**Oryza sativa Os10g0369000, glutamate--tRNA ligase**

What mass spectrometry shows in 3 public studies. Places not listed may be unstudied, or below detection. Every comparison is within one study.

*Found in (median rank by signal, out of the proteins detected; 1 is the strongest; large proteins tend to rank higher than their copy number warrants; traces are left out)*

- seed; no. 620 of 6000 (1 study)
- leaf; no. 1200 of 7700 (2 studies, 970 to 1400)
- seedling; no. 1100 of 4200 (1 study)

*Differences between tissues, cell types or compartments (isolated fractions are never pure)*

- seed vs leaf — Oryza sativa — 2× higher (n=3)